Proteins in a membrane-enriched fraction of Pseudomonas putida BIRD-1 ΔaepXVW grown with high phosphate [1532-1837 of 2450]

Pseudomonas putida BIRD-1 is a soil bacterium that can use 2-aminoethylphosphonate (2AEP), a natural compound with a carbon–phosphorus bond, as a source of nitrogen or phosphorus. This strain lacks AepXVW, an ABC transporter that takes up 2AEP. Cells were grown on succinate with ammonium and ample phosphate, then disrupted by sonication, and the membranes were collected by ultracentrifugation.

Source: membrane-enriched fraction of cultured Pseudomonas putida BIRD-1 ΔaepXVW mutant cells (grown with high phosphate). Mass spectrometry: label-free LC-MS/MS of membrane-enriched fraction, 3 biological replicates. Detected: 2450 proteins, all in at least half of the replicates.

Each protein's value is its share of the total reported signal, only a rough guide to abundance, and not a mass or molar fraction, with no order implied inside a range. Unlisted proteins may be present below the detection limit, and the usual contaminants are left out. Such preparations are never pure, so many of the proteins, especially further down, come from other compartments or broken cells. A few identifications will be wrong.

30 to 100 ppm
- folE
- lldD
- PPUBIRD1_1974 – Isochorismatase superfamily hydrolase

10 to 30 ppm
- aapP
- aapQ
- aat
- apaG
- birA
- coaE
- cobB
- cox2
- cox3
- cumA
- def
- djlA
- dsbE
- fabA
- fadB2
- flgG
- flgH
- flgL
- fliO
- greA
- hisB
- katA
- leuC
- lnt
- lolC
- lpd3
- lpxB
- metR
- miaA
- moaC
- mtnA
- mutM
- nasT
- nhaB
- nuoH
- nuoM
- panB
- plsB
- pncB
- potH
- ppiC
- PPUBIRD1_0004 – Phosphoribosylaminoimidazole carboxylase, catalytic subunit
- PPUBIRD1_0014 – Acetyltransferase
- PPUBIRD1_0015 – Acetyltransferase
- PPUBIRD1_0042 – AraC family transcriptional regulator
- PPUBIRD1_0081 – Beta-lactamase domain protein
- PPUBIRD1_0086 – General substrate transporter
- PPUBIRD1_0122 – HAD family hydrolase
- PPUBIRD1_0135 – Hypothetical protein, conserved
- PPUBIRD1_0170 – ABC transporter related protein
- PPUBIRD1_0171 – Hypothetical protein, conserved
- PPUBIRD1_0173 – Peptidase M16 domain-containing protein
- PPUBIRD1_0174 – Sodium-dependent inorganic phosphate (Pi) transporter
- PPUBIRD1_0209 – Cytochrome c family protein
- PPUBIRD1_0276 – Hypothetical protein, conserved
- PPUBIRD1_0286 – HAD family hydrolase
- PPUBIRD1_0291 – Integral membrane sensor signal transduction histidine kinase
- PPUBIRD1_0327 – AraC family transcriptional regulator
- PPUBIRD1_0380 – Lipopolysaccharide kinase
- PPUBIRD1_0396 – Serine/threonine protein kinase
- PPUBIRD1_0476 – Hypothetical protein, conserved
- PPUBIRD1_0554 – ATP cone domain protein
- PPUBIRD1_0582 – Hypothetical protein, conserved
- PPUBIRD1_0600 – MORN repeat-containing protein
- PPUBIRD1_0628 – Methyltransferase, putative
- PPUBIRD1_0667 – ABC transporter related protein
- PPUBIRD1_0671 – Regulatory protein GntR, HTH
- PPUBIRD1_0687 – Fimbrial protein pilin
- PPUBIRD1_0701 – Homocysteine S-methyltransferase family protein
- PPUBIRD1_0734 – Hypothetical protein, conserved
- PPUBIRD1_0787 – Hypothetical protein, conserved
- PPUBIRD1_0795 – Hypothetical protein, conserved
- PPUBIRD1_0828 – Putative sulfate transport protein CysZ
- PPUBIRD1_0834 – Signaling modulator of AmpD, AmpE
- PPUBIRD1_0871 – TRNA 2-selenouridine synthase
- PPUBIRD1_0935 – Extracellular solute-binding protein
- PPUBIRD1_0953 – Integral membrane sensor signal transduction histidine kinase
- PPUBIRD1_0959 – Hypothetical protein, conserved
- PPUBIRD1_0980 – Rare lipoprotein A
- PPUBIRD1_0993 – Hypothetical protein, conserved
- PPUBIRD1_1020 – Histidinol-phosphate aminotransferase
- PPUBIRD1_1037 – L-serine dehydratase 1
- PPUBIRD1_1047 – Sigma-54 dependent transcriptional regulator/sensory box protein
- PPUBIRD1_1083 – Sulfatase domain-containing protein
- PPUBIRD1_1107 – PadR family transcriptional regulator
- PPUBIRD1_1110 – Glutamate synthase (NADPH)
- PPUBIRD1_1124 – DeoR family transcriptional regulator
- PPUBIRD1_1135 – Ribonuclease T
- PPUBIRD1_1164 – Putative lipoprotein
- PPUBIRD1_1173 – Beta-lactamase
- PPUBIRD1_1180 – Membrane protein-like protein
- PPUBIRD1_1187 – GGDEF domain-containing protein
- PPUBIRD1_1201 – Acetolactate synthase
- PPUBIRD1_1206 – Metal-binding protein
- PPUBIRD1_1209 – LysR family transcriptional regulator
- PPUBIRD1_1227 – Two component transcriptional regulator
- PPUBIRD1_1232 – RNA-binding S4 domain-containing protein
- PPUBIRD1_1244 – Histidine triad (HIT) protein
- PPUBIRD1_1259 – Protein TolA
- PPUBIRD1_1273 – Alkyl hydroperoxide reductase/thiol specific antioxidant/ Mal allergen
- PPUBIRD1_1274 – Glycine cleavage system transcriptional repressor, putative
- PPUBIRD1_1297 – LysR family transcriptional regulator
- PPUBIRD1_1316 – Oligopeptidase B
- PPUBIRD1_1318 – Glutamine amidotransferase, class-II
- PPUBIRD1_1322 – Hypothetical protein, conserved
- PPUBIRD1_1329 – Hypothetical protein, conserved
- PPUBIRD1_1334 – Putative lipoprotein
- PPUBIRD1_1335 – RNA binding S1 domain protein
- PPUBIRD1_1336 – Hypothetical protein, conserved
- PPUBIRD1_1419 – AraC family transcriptional regulator
- PPUBIRD1_1444 – Major facilitator transporter
- PPUBIRD1_1520 – Hypothetical protein, conserved
- PPUBIRD1_1540 – D-amino-acid dehydrogenase
- PPUBIRD1_1567 – Ureidoglycolate hydrolase
- PPUBIRD1_1568 – Uric acid degradation bifunctional protein PucL
- PPUBIRD1_1578 – GntR family transcriptional regulator
- PPUBIRD1_1579 – Chromosome segregation protein SMC
- PPUBIRD1_1596 – Hypothetical protein, conserved
- PPUBIRD1_1597 – Iron-sulfur cluster-binding protein
- PPUBIRD1_1607 – Hypothetical protein, conserved
- PPUBIRD1_1617 – Redoxin domain protein
- PPUBIRD1_1657 – Lipid-binding START domain-containing protein
- PPUBIRD1_1687 – Alpha/beta fold family hydrolase
- PPUBIRD1_1697 – Hypothetical protein, conserved
- PPUBIRD1_1710 – Lysine decarboxylase
- PPUBIRD1_1721 – NADH-quinone oxidoreductase subunit L
- PPUBIRD1_1761 – AMP-binding domain protein
- PPUBIRD1_1801 – NUDIX hydrolase
- PPUBIRD1_1875 – Sodium/sulfate symporter family protein
- PPUBIRD1_1882 – Aminoglycoside phosphotransferase
- PPUBIRD1_1891 – Putative pyridine nucleotide-disulfide oxidoreductase
- PPUBIRD1_1901 – DoxX family protein
- PPUBIRD1_1935 – Hypothetical protein, conserved
- PPUBIRD1_1936 – Hypothetical protein, conserved
- PPUBIRD1_1953 – Hypothetical protein, conserved
- PPUBIRD1_1955 – Hypothetical protein, conserved
- PPUBIRD1_1956 – Hypothetical protein, conserved
- PPUBIRD1_1966 – Bifunctional 3,4-dihydroxy-2-butanone 4-phosphate synthase/GTP cyclohydrolase II-like protein
- PPUBIRD1_1983 – Hypothetical protein, conserved
- PPUBIRD1_1999 – Precorrin 6A synthase
- PPUBIRD1_2002 – MCP methyltransferase, CheR-type
- PPUBIRD1_2024 – GntR family transcriptional regulator
- PPUBIRD1_2054 – Hypothetical protein, conserved
- PPUBIRD1_2058 – LysR family transcriptional regulator
- PPUBIRD1_2082 – FAD dependent oxidoreductase
- PPUBIRD1_2086 – Short chain dehydrogenase
- PPUBIRD1_2090 – AMP-dependent synthetase and ligase
- PPUBIRD1_2091 – Hypothetical protein, conserved
- PPUBIRD1_2119 – XRE family transcriptional regulator
- PPUBIRD1_2136 – NUDIX hydrolase
- PPUBIRD1_2142 – Hypothetical protein, conserved
- PPUBIRD1_2159 – 3-demethylubiquinone-9 3-methyltransferase
- PPUBIRD1_2209 – Multidrug resistance protein mdtC
- PPUBIRD1_2236 – Substrate-binding region of ABC-type glycine betaine transport system
- PPUBIRD1_2249 – PAS/PAC sensor hybrid histidine kinase
- PPUBIRD1_2267 – TetR family transcriptional regulator
- PPUBIRD1_2269 – Hypothetical protein, conserved
- PPUBIRD1_2358 – PAS/PAC sensor hybrid histidine kinase
- PPUBIRD1_2376 – Hpt sensor hybrid histidine kinase
- PPUBIRD1_2502 – Protein maoC
- PPUBIRD1_2529 – Dyp-type peroxidase family protein
- PPUBIRD1_2539 – Hypothetical protein, conserved
- PPUBIRD1_2552 – TenA family transcription regulator
- PPUBIRD1_2564 – Membrane-bound metal-dependent hydrolase
- PPUBIRD1_2596 – Serine acetyltransferase-like protein
- PPUBIRD1_2601 – Polysaccharide biosynthesis protein
- PPUBIRD1_2612 – 3-oxoacid CoA-transferase, B subunit
- PPUBIRD1_2682 – Hypothetical protein, conserved
- PPUBIRD1_2697 – Putative siderophore receptor
- PPUBIRD1_2828 – DNA-binding transcriptional regulator CsiR
- PPUBIRD1_2842 – Hypothetical protein, conserved
- PPUBIRD1_2843 – Surface antigen (D15)
- PPUBIRD1_2886 – Urease accessory protein ureF
- PPUBIRD1_2916 – Short-chain dehydrogenase/reductase SDR
- PPUBIRD1_2917 – Short-chain dehydrogenase/reductase SDR
- PPUBIRD1_2920 – 3-oxoacyl-(acyl-carrier-protein) synthase II
- PPUBIRD1_2934 – MerR family transcriptional regulator
- PPUBIRD1_2958 – Sensor histidine kinase
- PPUBIRD1_2987 – Transglutaminase-like domain-containing protein
- PPUBIRD1_3008 – ABC transporter related protein
- PPUBIRD1_3037 – Methyl-accepting chemotaxis sensory transducer
- PPUBIRD1_3054 – Cyclic di-GMP-binding protein
- PPUBIRD1_3079 – IclR family transcriptional regulator
- PPUBIRD1_3108 – Glyoxalase/bleomycin resistance protein/dioxygenase
- PPUBIRD1_3148 – LysR family transcriptional regulator
- PPUBIRD1_3155 – O-acetylhomoserine aminocarboxypropyltransferase
- PPUBIRD1_3218 – Inosine/uridine-preferring nucleoside hydrolase
- PPUBIRD1_3245 – Acyl-CoA dehydrogenase domain-containing protein
- PPUBIRD1_3263 – 2-5 RNA ligase
- PPUBIRD1_3265 – Alkylhydroperoxidase
- PPUBIRD1_3316 – Hypothetical protein, conserved
- PPUBIRD1_3329 – Spore coat U domain-containing protein
- PPUBIRD1_3332 – Response regulator receiver protein
- PPUBIRD1_3369 – Hypothetical protein, conserved
- PPUBIRD1_3374 – TatD-related deoxyribonuclease
- PPUBIRD1_3393 – Sugar ABC transporter, ATP-binding protein
- PPUBIRD1_3413 – ABC transporter
- PPUBIRD1_3456 – Periplasmic polyamine-binding protein, putative
- PPUBIRD1_3460 – Putative lipoprotein
- PPUBIRD1_3488 – Anti-sigma-factor antagonist
- PPUBIRD1_3490 – Type IV pilus assembly PilZ
- PPUBIRD1_3508 – Non-specific serine/threonine protein kinase
- PPUBIRD1_3529 – Glycosyl transferase, putative
- PPUBIRD1_3534 – Lipid ABC transporter ATPase/inner membrane protein
- PPUBIRD1_3568 – Regulator of ribonuclease activity A
- PPUBIRD1_3591 – Hypothetical protein, conserved
- PPUBIRD1_3625 – Hypothetical protein, conserved
- PPUBIRD1_3643 – 2,4-dienoyl-CoA reductase
- PPUBIRD1_3644 – AraC-like transcriptional regulator
- PPUBIRD1_3661 – Two component LuxR family transcriptional regulator
- PPUBIRD1_3665 – Nitrilase/cyanide hydratase and apolipoprotein N-acyltransferase
- PPUBIRD1_3668 – Oxidoreductase
- PPUBIRD1_3711 – Phosphate acyltransferase
- PPUBIRD1_3721 – Protein tyrosine phosphatase
- PPUBIRD1_3726 – MotA/TolQ/ExbB proton channel
- PPUBIRD1_3758 – Hypothetical protein, conserved
- PPUBIRD1_3795 – Short chain dehydrogenase
- PPUBIRD1_3798 – Hypothetical protein, conserved
- PPUBIRD1_3812 – Hypothetical protein, conserved
- PPUBIRD1_3817 – Short-chain dehydrogenase/reductase SDR
- PPUBIRD1_3837 – Beta-lactamase domain protein
- PPUBIRD1_3849 – Phosphoglycolate phosphatase
- PPUBIRD1_3886 – Pseudouridine synthase
- PPUBIRD1_3902 – Hypothetical protein, conserved
- PPUBIRD1_3914 – Methionine aminopeptidase, type I
- PPUBIRD1_3917 – Phospholipid/glycerol acyltransferase
- PPUBIRD1_3922 – Integral membrane sensor hybrid histidine kinase
- PPUBIRD1_3949 – Hypothetical protein, conserved
- PPUBIRD1_3954 – Hypothetical protein, conserved
- PPUBIRD1_3969 – Hypothetical protein, conserved
- PPUBIRD1_3979 – LysR family transcriptional regulator
- PPUBIRD1_3983 – Hypothetical protein, conserved
- PPUBIRD1_3998 – S-formylglutathione hydrolase
- PPUBIRD1_4068 – Putative CheW protein
- PPUBIRD1_4073 – Extracellular solute-binding protein
- PPUBIRD1_4112 – Hypothetical protein, conserved
- PPUBIRD1_4118 – TRNA (cmo5U34)-methyltransferase
- PPUBIRD1_4154 – Hypothetical protein, conserved
- PPUBIRD1_4156 – Periplasmic beta-glucosidase
- PPUBIRD1_4212 – Multi-sensor signal transduction histidine kinase
- PPUBIRD1_4232 – Peptidoglycan glycosyltransferase
- PPUBIRD1_4242 – Glutathione S-transferase domain-containing protein
- PPUBIRD1_4244 – Cytochrome b/b6 domain-containing protein
- PPUBIRD1_4302 – Anti-FecI sigma factor, FecR
- PPUBIRD1_4333 – Acetyl-CoA acetyltransferase
- PPUBIRD1_4338 – Type IV pilus assembly PilZ
- PPUBIRD1_4339 – Uracil-xanthine permease
- PPUBIRD1_4344 – Ribosomal RNA large subunit methyltransferase G
- PPUBIRD1_4396 – Multi-sensor signal transduction histidine kinase
- PPUBIRD1_4445 – LysR family transcriptional regulator
- PPUBIRD1_4521 – Hypothetical protein, conserved
- PPUBIRD1_4525 – Hypothetical protein, conserved
- PPUBIRD1_4540 – Hypothetical protein, conserved
- PPUBIRD1_4585 – Hypothetical protein, conserved
- PPUBIRD1_4597 – Peptidase S16, lon domain-containing protein
- PPUBIRD1_4614 – Precorrin-2 C(20)-methyltransferase
- PPUBIRD1_4652 – Inner-membrane translocator
- PPUBIRD1_4653 – Inner-membrane translocator
- PPUBIRD1_4685 – Hypothetical protein, conserved
- PPUBIRD1_4708 – Putative hydroxymethylpyrimidine transporter CytX
- PPUBIRD1_4732 – Acyl-CoA dehydrogenase domain-containing protein
- PPUBIRD1_4742 – Hypothetical protein, conserved
- PPUBIRD1_4760 – Thioesterase superfamily protein
- PPUBIRD1_4772 – Hypothetical protein, conserved
- PPUBIRD1_4775 – CheA signal transduction histidine kinase
- PPUBIRD1_4788 – ATP-dependent protease hslV
- PPUBIRD1_4794 – TetR family transcriptional regulator
- PPUBIRD1_4810 – Amino acid ABC transporter ATP-binding protein
- PPUBIRD1_4889 – Nucleoside-triphosphatase
- PPUBIRD1_4890 – Coproporphyrinogen III oxidase
- PPUBIRD1_4902 – Peptidase M16 domain protein
- PPUBIRD1_4916 – Putative signal transduction protein
- PPUBIRD1_4923 – Hypothetical protein, conserved
- PPUBIRD1_4924 – GTP-binding protein, HSR1-related protein
- PPUBIRD1_4952 – Lysophospholipase-like protein
- PPUBIRD1_5008 – CDP-6-deoxy-delta-3,4-glucoseen reductase
- PPUBIRD1_5050 – Cyclic nucleotide-regulated small mechanosensitive ion channel
- PPUBIRD1_5053 – LysR family transcriptional regulator
- PPUBIRD1_5092 – Glutamate--putrescine ligase
- PPUBIRD1_5105 – Hypothetical protein, conserved
- PPUBIRD1_5113 – Phosphate regulon sensor protein phoR
- PPUBIRD1_5114 – Hypothetical protein, conserved
- PPUBIRD1_5121 – Phosphate binding protein
- PPUBIRD1_5122 – Major facilitator family transporter
- pssA
- pstB
- purU
- pyrB
- pyrC_2
- pyrF
- recD
- recG
- rpoT
- ruvA
- smpB
- ssb
- tatB
- thiL
- ttgR
- uvrC
- waaC
- xenA
- xseA